Phosphatidate phosphatase LPIN1 (Lpin1) in Mus musculus

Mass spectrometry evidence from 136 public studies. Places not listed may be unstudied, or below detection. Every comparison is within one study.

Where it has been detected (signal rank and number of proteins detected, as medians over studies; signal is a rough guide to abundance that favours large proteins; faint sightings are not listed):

- brown adipose tissue [#670 of 4500 (10 studies, middle half 620 to 740)]
- mini-oocytes [#1000 of 6000 (1 study)]
- epididymal white adipose tissue [#1200 of 5500 (4 studies, 710 to 1500)]
- adipose tissue [#1300 of 6500 (1 study)]
- gonadal white adipocytes [#1600 of 7600 (1 study)]
- subcutaneous adipose tissue [#1600 of 6200 (2 studies, 990 to 2100)]
- visceral adipose tissue [#1600 of 6300 (2 studies, 1000 to 2300)]
- gonadal adipose tissue [#1700 of 6400 (1 study)]
- diaphragm [#1700 of 6100 (1 study)]
- subcutaneous white adipose tissue [#1700 of 6100 (3 studies, 1600 to 2000)]
- spinal cord macrophages [#2100 of 8400 (1 study)]
- NSC-34 cells [#1900 of 6300 (1 study)]
- skeletal muscle [#1400 of 3200 (5 studies, 1300 to 4100)]
- heart left ventricle [#1600 of 4200 (3 studies, 1300 to 2600)]
- muscle-tendon junction [#1600 of 3400 (1 study)]
- muscle [#1600 of 3500 (1 study)]
- cardiomyocytes [#2200 of 5800 (2 studies, 2000 to 2500)]
- left atrium [#2100 of 5300 (2 studies, 2100 to 2200)]
- mast cells [#2500 of 6600 (1 study)]
- microglia [#2600 of 6800 (2 studies, 1400 to 3800)]
- spinal cord stem cell cultures [#2800 of 7700 (1 study)]
- left ventricle [#2300 of 4900 (3 studies, 2200 to 3700)]
- right ventricle [#2300 of 4900 (3 studies, 2300 to 3400)]
- right atrium [#2400 of 5500 (2 studies, 2300 to 2500)]
- tendon [#2000 of 3600 (1 study)]
- ML-1 cells [#2800 of 7100 (1 study)]
- astrocytes [#2800 of 6200 (1 study)]
- dorsal root ganglion [#3100 of 7900 (3 studies, 2400 to 3700)]
- quadriceps muscle [#2300 of 4200 (2 studies, 1900 to 2800)]
- neural stem cells [#2300 of 4000 (1 study)]
- tibialis anterior muscle [#1900 of 2800 (1 study)]
- gastrocnemius muscle [#2500 of 4300 (2 studies, 2300 to 2600)]
- soleus muscle [#2600 of 4800 (5 studies, 1600 to 2800)]
- pancreatic islets [#3500 of 8400 (3 studies, 3400 to 3700)]
- NIH-3T3 cells [#2900 of 5700 (1 study)]
- liver [#3000 of 5800 (30 studies, middle half 2100 to 3900)]
- cortical astrocytes [#3300 of 6500 (1 study)]
- sperm [#2700 of 4200 (1 study)]
- heart [#2700 of 4200 (6 studies, 1100 to 3200)]
- thoracic aorta [#3900 of 7900 (1 study)]
- liver-recruited macrophages [#3000 of 4600 (1 study)]
- podocytes [#3900 of 7400 (1 study)]
- full-grown oocytes [#2900 of 4200 (1 study)]
- aorta [#3200 of 4800 (1 study)]
- brain [#4400 of 9400 (3 studies, 3100 to 5000)]
- kidney [#3700 of 6700 (5 studies, 2700 to 4700)]
- testis [#4300 of 8400 (1 study)]
- Th17 cells [#3900 of 6000 (1 study)]
- T cells [#4500 of 7400 (1 study)]
- lymph node T cells [#4500 of 7000 (1 study)]
- embryonic stem cells [#4800 of 7700 (2 studies, 4600 to 5100)]
- CD8+ T cells [#4800 of 7300 (2 studies, 4500 to 5100)]
- Th2 cells [#4900 of 7200 (2 studies, 4800 to 5000)]
- lung [#5800 of 9400 (2 studies, 5600 to 6100)]
- Hepa 1-6 cells [#5400 of 7800 (1 study)]
- colon [#5900 of 8800 (1 study)]
- thalamus [#5900 of 8800 (1 study)]
- striatum [#6000 of 8800 (1 study)]
- embryonic fibroblasts [#6200 of 9000 (1 study)]

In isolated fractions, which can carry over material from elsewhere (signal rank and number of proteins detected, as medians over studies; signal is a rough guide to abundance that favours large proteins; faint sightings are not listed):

- heart left ventricle, soluble fraction [#1100 of 5500 (1 study)]
- gastrocnemius muscle, soluble fraction [#1100 of 4300 (1 study)]

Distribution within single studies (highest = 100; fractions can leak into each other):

- liver 100, kidney 54, brain 45
- gonadal adipose tissue 100, subcutaneous white adipose tissue 77, skeletal muscle 38, liver 16, down to lung 10

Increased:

- splenic CD23+ B cells from mice, purified and stimulated in vitro | TLR9 ligand added vs none, in wild-type B cells stimulated with anti-IgM and anti-CD40 | 1.6-fold (n=4)
- splenic CD23+ B cells from mice, purified and stimulated in vitro | TLR9 ligand added vs none, in Rock1 knockout B cells stimulated with anti-IgM and anti-CD40 | 1.7-fold (n=4)
- mouse C3H10T1/2 cells | Acly shRNA knockdown vs control | 1.7-fold (n=3)
- EpCAM+ colonic epithelial cells sorted from distal colon of C57BL/6 mice | wild-type C. rodentium-attached cells (6 dpi) vs uninfected | 2.4-fold (n=3)
- EpCAM+ colonic epithelial cells sorted from distal colon of C57BL/6 mice | CRM12 C. rodentium-attached cells (6 dpi) vs uninfected | 2.2-fold (n=3)
- intestinal epithelial cells isolated from the colon of mice | wild-type Citrobacter rodentium infection vs uninfected | 1.4-fold (n=2)
- kidney of adult male C57BL/6 mice | sepsis-associated acute kidney injury vs sepsis without kidney injury, both 24 h after LPS | 2.4-fold (n=6)
- liver of male C57BL/6J mice | cold (5 °C) vs thermoneutral (30 °C), 3 weeks | 1.6-fold (n=8)
- liver of adult male CD2F1 mice | C26 tumour-bearing cachexia vs PBS control, both vehicle-treated | 2-fold (n=4)
- distant normal liver tissue of mice with hepatocellular carcinoma | HCC recurrence vs no recurrence | 2.9-fold (n=7)
- liver of mice | with gut microbiota vs germ-free, both fed borage oil diet | 3.1-fold (n=5)
- liver of mice | with gut microbiota vs germ-free, both fed echium oil diet | 2.5-fold (n=5)
- liver of mice | with gut microbiota vs germ-free, both fed high linoleic safflower oil diet | 2.2-fold (n=5)
- oocyte-like cells (mini-oocytes) induced in culture from mouse embryonic stem cells vs fully grown oocytes collected from ovaries of mice | 4F mini-oocytes (day 21) vs in vivo fully grown oocytes | 7.7-fold (n=3)
- oocyte-like cells (mini-oocytes) induced in culture from mouse embryonic stem cells vs fully grown oocytes collected from ovaries of mice | 8F mini-oocytes (day 21) vs in vivo fully grown oocytes | 4.8-fold (n=3)
- MutuDC dendritic cell line from mouse | bafilomycin A1 vs mock | 2.6-fold (n=3)
- sorted male germ cells from mouse testis | round spermatids vs late diplotene spermatocytes | 2.2-fold (n=3)
- subcutaneous white adipose tissue of male C57BL/6J mice | cold (5 °C) vs thermoneutral (30 °C), 3 weeks | 3.5-fold (n=5)
- visceral white adipose tissue of adult male C57BL/6 mice | high-fat diet in low responders vs control diet | 1.6-fold (n=6)
- white adipose tissue of mice | 5% protein vs 20% protein diet, both high-carbohydrate, wild type | 2.2-fold (n=4)

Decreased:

- interscapular brown adipose tissue of mice | high-fat diet vs normal chow diet | 1.4-fold (n=4)
- brown adipose tissue of mice | Emc3 knockout vs floxed control | 1.7-fold (n=3)
- primary CD4+ T cells from mice transduced with a Foxk1 vector vs primary CD4+ T cells from mice transduced with an empty vector | FOXK1 overexpression vs empty vector, non-stimulated | 1.7-fold (n=4)
- primary CD4+ T cells from mice transduced with a Foxk1 vector vs primary CD4+ T cells from mice transduced with an empty vector | FOXK1 overexpression vs empty vector, both activated with CD3/CD28 for 24 h | 1.6-fold (n=4)
- primary CD4+ T cells from mice transduced with an empty vector | CD3/CD28 activation for 24 h vs non-stimulated, empty vector | 1.7-fold (n=4)
- primary CD4+ T cells from mice transduced with an empty vector | CD3/CD28 activation for 48 h vs non-stimulated, empty vector | 1.9-fold (n=4)
- activated OT-1 CD8 T cells expanded in culture from mouse lymph nodes, fixed and sorted by cell cycle phase | late G1 (high phospho-Rb) vs G0/early G1 (low phospho-Rb) | 1.9-fold (n=3)
- mouse embryonic stem cells (E14TG2a) differentiated towards epiblast-like cells | 72 h of epiblast-like cell induction vs untreated | 1.7-fold (n=4)
- epididymal visceral white adipose tissue of mice | 8 weeks high-fat diet vs 8 weeks regular chow | 4-fold (n=5)
- epididymal visceral white adipose tissue of mice | 4 weeks high-fat diet then 4 weeks chow vs 8 weeks regular chow | 9.8-fold (n=5)
- mouse EPP2 pancreatic cancer cells with doxycycline-induced Cas9 | Elp3 knockout vs control, both DMSO | 2.8-fold (n=5)
- mouse EPP2 pancreatic cancer cells with doxycycline-induced Cas9 | Elp3 knockout vs control, both with 50 nM rapamycin | 2.6-fold (n=5)
- mouse embryonic stem cell-derived gastruloids | 96 h vs 0 h | quantified only in 0 h (n=3)
- mouse embryonic stem cell-derived gastruloids | 120 h vs 0 h | quantified only in 0 h (n=3)
- medium conditioned for 24 h by gonadal white adipose tissue adipocytes from high-fat-diet-fed mice | medium from Atg7 knockout adipocytes vs medium from wild type adipocytes, both on high-fat diet | 2-fold (n=4)
- immortalized adult-derived mouse microglial (IMG) cells | LPS (24 h) vs untreated, in wild type cells | 2.1-fold (n=3)
- livers of adult female mice after 24 h fasting | hepatocyte Tsc1 knockout vs wild type | 1.3-fold (n=4)
- livers of adult female mice after 24 h fasting | hepatocyte Tsc1 knockout with RagA GTP vs wild type | 2.2-fold (n=4)
- liver of mice | advanced NASH (fibrotic) vs normal | 2.5-fold (n=8)
- liver of aged male C57BL/6J mice | deprescribed polypharmacy vs continued polypharmacy | 2.1-fold (n=8)
- quiescent primary lung fibroblasts from mice, grown to confluence in culture | 32 °C vs 37 °C, both in 350 mOsm/l medium | 1.3-fold (n=2)
- cultured primary mouse mast cells | IL-4 and IL-33 vs untreated | 1.5-fold (n=4)
- sorted male germ cells from mouse testis | zygotene vs leptotene spermatocytes | 2.5-fold (n=3)
- testis of six-week-old male C57 mice | NHWD870 (4 mg/kg, 3 weeks) vs untreated | 1.7-fold (n=3)

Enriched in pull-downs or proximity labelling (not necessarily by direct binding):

- pull-downs with biotinylated peptides from sciatic nerve axoplasm of mice | R3 peptide pull-down vs A3 control peptide pull-down | quantified only in R3 peptide (n=3)
- pull-downs with biotinylated peptides from sciatic nerve axoplasm of mice | R4 peptide pull-down vs N4 control peptide pull-down | quantified only in R4 peptide (n=3)

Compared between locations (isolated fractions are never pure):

- Mus musculus | dorsal spinal cord vs dorsal root ganglia | 1.8-fold lower (n=6)
- Mus musculus | kidney vs brain | 1.4-fold higher (n=2)
- Mus musculus | liver vs brain | 2.2-fold higher (n=2)

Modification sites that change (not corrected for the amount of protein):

- S106 phosphorylation (Q91ZP3): 3T3-L1 adipocytes differentiated in culture from fibroblasts | insulin stimulation vs no insulin, both untreated | 3-fold higher (n=4)
- S260 phosphorylation (Q91ZP3): mouse 3T3-L1 adipocytes differentiated in culture | dexamethasone vs untreated, both unstimulated | 3.3-fold higher (n=4)
- S261 phosphorylation (Q91ZP3): mouse 3T3-L1 adipocytes differentiated in culture | insulin (100 nM, 10 min) vs no insulin, in dexamethasone-treated cells | 1.9-fold higher (n=4)
- S261 phosphorylation (Q91ZP3): mouse 3T3-L1 adipocytes differentiated in culture | dexamethasone vs untreated, both insulin-stimulated | 3-fold higher (n=4)
- S261 phosphorylation (Q91ZP3): mouse 3T3-L1 adipocytes differentiated in culture | dexamethasone vs untreated, both unstimulated | 1.7-fold higher (n=4)
- S285 phosphorylation (Q91ZP3): mouse 3T3-L1 adipocytes differentiated in culture | dexamethasone vs untreated, both insulin-stimulated | 2.8-fold higher (n=4)
- S285 phosphorylation (Q91ZP3): mouse 3T3-L1 adipocytes differentiated in culture | dexamethasone vs untreated, both unstimulated | 2.5-fold higher (n=4)
- S285 phosphorylation (Q91ZP3): mouse 3T3-L1 adipocytes differentiated in culture | TNF vs untreated, both unstimulated | 1.6-fold lower (n=4)
- S285 phosphorylation (Q91ZP3): mouse Ba/F3 pro-B cells expressing JAK2 | JAK2 V617F vs wild-type JAK2, both untreated | 1.9-fold lower (n=4)
- S285 phosphorylation (Q91ZP3): mouse Ba/F3 pro-B cells expressing JAK2 | EPO vs untreated, wild-type JAK2 | 1.8-fold lower (n=4)
- S285 phosphorylation (Q91ZP3): mouse Ba/F3 pro-B cells expressing JAK2 V617F | Ybx1 shRNA knockdown vs non-targeting shRNA | 3.1-fold lower (n=4)
- S285 phosphorylation (Q91ZP3): liver of mice undergoing partial hepatectomy | 48 h after partial hepatectomy vs before (0 h) | 23-fold lower (n=2)
- S293 and/or T298 phosphorylation (Q91ZP3): mouse 3T3-L1 adipocytes differentiated in culture | insulin (100 nM, 10 min) vs no insulin, in TNF-treated cells | 3.9-fold higher (n=4)
- S320 phosphorylation (Q91ZP3): cortex of 4-6 week-old mice | TrkC D240A;D242A knock-in vs wild type | 2-fold lower (n=4)
- S328 phosphorylation (Q91ZP3): mouse 3T3-L1 adipocytes differentiated in culture | chronic insulin vs untreated, both insulin-stimulated | 1.6-fold lower (n=4)
- S328 phosphorylation (Q91ZP3): mouse 3T3-L1 adipocytes differentiated in culture | dexamethasone vs untreated, both insulin-stimulated | 1.6-fold higher (n=4)
- S328 phosphorylation (Q91ZP3): mouse 3T3-L1 adipocytes differentiated in culture | TNF vs untreated, both insulin-stimulated | 2.7-fold lower (n=4)
- S328 phosphorylation (Q91ZP3): mouse 3T3-L1 adipocytes differentiated in culture | TNF vs untreated, both unstimulated | 2.8-fold lower (n=4)
- S328 phosphorylation (Q91ZP3): ULK1/ULK2 double knockout mouse embryonic fibroblasts | HBSS starvation (1 h) vs fed DMEM, in ULK1-re-expressing cells | 3-fold lower (n=5)
- S328 phosphorylation (Q91ZP3): mouse embryonic stem cells (E14TG2a) differentiated towards epiblast-like cells | 72 h of epiblast-like cell induction vs untreated | 3.6-fold lower (n=4)
- S328 phosphorylation (Q91ZP3): quiescent primary lung fibroblasts from mice, grown to confluence in culture | 32 °C vs 37 °C, both in 350 mOsm/l medium | 2.1-fold lower (n=2)
- S356 phosphorylation (Q91ZP3): 3T3-L1 adipocytes differentiated in culture from fibroblasts | BCNU and auranofin (2 h) vs untreated, both without insulin | 1.9-fold higher (n=4)
- S356 phosphorylation (Q91ZP3): 3T3-L1 adipocytes differentiated in culture from fibroblasts | insulin stimulation vs no insulin, both untreated | 11-fold higher (n=4)
- S356 phosphorylation (Q91ZP3): mouse 3T3-L1 adipocytes differentiated in culture | insulin (100 nM, 10 min) vs no insulin, in control cells | 5.6-fold higher (n=6)
- S356 phosphorylation (Q91ZP3): mouse 3T3-L1 adipocytes differentiated in culture | insulin (100 nM, 10 min) vs no insulin, in dexamethasone-treated cells | 12-fold higher (n=4)
- S356 phosphorylation (Q91ZP3): mouse 3T3-L1 adipocytes differentiated in culture | insulin (100 nM, 10 min) vs no insulin, in TNF-treated cells | 6.8-fold higher (n=4)
- S356 phosphorylation (Q91ZP3): mouse 3T3-L1 adipocytes differentiated in culture | insulin (100 nM, 10 min) vs no insulin, in MPQ-treated cells | 7.5-fold higher (n=4); this study has 3 more such comparisons
- S392 phosphorylation (Q91ZP3): mouse 3T3-L1 adipocytes differentiated in culture | insulin (100 nM, 10 min) vs no insulin, in control cells | quantified only in control insulin (n=6)
- S392 phosphorylation (Q91ZP3): mouse 3T3-L1 adipocytes differentiated in culture | insulin (100 nM, 10 min) vs no insulin, in dexamethasone-treated cells | 6.7-fold higher (n=4)
- S392 phosphorylation (Q91ZP3): mouse 3T3-L1 adipocytes differentiated in culture | insulin (100 nM, 10 min) vs no insulin, in MPQ-treated cells | quantified only in MPQ insulin (n=4)
- S392 phosphorylation (Q91ZP3): mouse 3T3-L1 adipocytes differentiated in culture | chronic insulin vs untreated, both insulin-stimulated | 2-fold lower (n=4); this study has 2 more such comparisons
- S468 phosphorylation (Q91ZP3): 3T3-L1 adipocytes differentiated in culture from fibroblasts | BCNU and auranofin (2 h) vs untreated, both without insulin | 2.4-fold higher (n=4)
- S468 phosphorylation (Q91ZP3): mouse 3T3-L1 adipocytes differentiated in culture | LY2090314 (100 nM, 20 min) vs DMSO | 3.3-fold lower (n=4)
- S468 phosphorylation (Q91ZP3): mouse 3T3-L1 adipocytes differentiated in culture | insulin (100 nM, 10 min) vs no insulin, in control cells | 11-fold lower (n=6)
- S468 phosphorylation (Q91ZP3): mouse 3T3-L1 adipocytes differentiated in culture | dexamethasone vs untreated, both insulin-stimulated | 4.6-fold higher (n=4)
- S468 phosphorylation (Q91ZP3): mouse Ba/F3 pro-B cells expressing JAK2 | JAK2 V617F vs wild-type JAK2, both untreated | 1.5-fold lower (n=4)
- S468 phosphorylation (Q91ZP3): mouse Ba/F3 pro-B cells expressing JAK2 | ruxolitinib and EPO vs EPO alone, wild-type JAK2 | 2.3-fold higher (n=4)
- S472 phosphorylation (Q91ZP3): 3T3-L1 adipocytes differentiated in culture from fibroblasts | BCNU and auranofin (2 h) vs untreated, both without insulin | 2.2-fold higher (n=4)
- S472 phosphorylation (Q91ZP3): mouse Ba/F3 pro-B cells expressing JAK2 | JAK2 V617F vs wild-type JAK2, both untreated | 2.2-fold lower (n=4)
- S483 phosphorylation (Q91ZP3): mouse 3T3-L1 adipocytes differentiated in culture | dexamethasone vs untreated, both insulin-stimulated | 3.2-fold higher (n=4)
- S483 phosphorylation (Q91ZP3): mouse 3T3-L1 adipocytes differentiated in culture | TNF vs untreated, both insulin-stimulated | 2.1-fold lower (n=4)
- S483 phosphorylation (Q91ZP3): mouse 3T3-L1 adipocytes differentiated in culture | dexamethasone vs untreated, both unstimulated | 2-fold higher (n=4)
- S483 phosphorylation (Q91ZP3): mouse Ba/F3 pro-B cells expressing JAK2 V617F | Ybx1 shRNA knockdown vs non-targeting shRNA | quantified only in shNT control (n=4)
- S487 phosphorylation (Q91ZP3): mouse 3T3-L1 adipocytes differentiated in culture | insulin (100 nM, 10 min) vs no insulin, in antimycin A-treated cells | 3.5-fold lower (n=4)
- S635 phosphorylation (Q91ZP3): mouse Ba/F3 pro-B cells expressing JAK2 | JAK2 V617F vs wild-type JAK2, both untreated | 4.5-fold lower (n=4)
- S923 phosphorylation (Q91ZP3): 3T3-L1 adipocytes differentiated in culture from fibroblasts | insulin stimulation vs no insulin, both untreated | 5-fold higher (n=4)
- S923 phosphorylation (Q91ZP3): mouse 3T3-L1 adipocytes differentiated in culture | insulin (100 nM, 10 min) vs no insulin, in control cells | 4.1-fold higher (n=6)
- S923 phosphorylation (Q91ZP3): mouse 3T3-L1 adipocytes differentiated in culture | insulin (100 nM, 10 min) vs no insulin, in dexamethasone-treated cells | 3.9-fold higher (n=4)
- S923 phosphorylation (Q91ZP3): mouse 3T3-L1 adipocytes differentiated in culture | insulin (100 nM, 10 min) vs no insulin, in TNF-treated cells | 7.2-fold higher (n=4)
- S923 phosphorylation (Q91ZP3): mouse 3T3-L1 adipocytes differentiated in culture | insulin (100 nM, 10 min) vs no insulin, in MPQ-treated cells | 4.4-fold higher (n=4); this study has 7 more such comparisons
- T249 phosphorylation (Q91ZP3): mouse 3T3-L1 adipocytes differentiated in culture | insulin (100 nM, 10 min) vs no insulin, in dexamethasone-treated cells | 1.6-fold higher (n=4)
- Y102 phosphorylation (Q91ZP3): mouse 3T3-L1 adipocytes differentiated in culture | insulin (100 nM, 10 min) vs no insulin, in control cells | 1.5-fold higher (n=6)
- Y102 phosphorylation (Q91ZP3): mouse 3T3-L1 adipocytes differentiated in culture | insulin (100 nM, 10 min) vs no insulin, in TNF-treated cells | 1.9-fold higher (n=4)
- Y102 phosphorylation (Q91ZP3): mouse 3T3-L1 adipocytes differentiated in culture | TNF vs untreated, both insulin-stimulated | 1.7-fold lower (n=4)
- Y102 phosphorylation (Q91ZP3): mouse 3T3-L1 adipocytes differentiated in culture | dexamethasone vs untreated, both unstimulated | 1.8-fold higher (n=4)
- Y102 phosphorylation (Q91ZP3): mouse 3T3-L1 adipocytes differentiated in culture | TNF vs untreated, both unstimulated | 2.2-fold lower (n=4)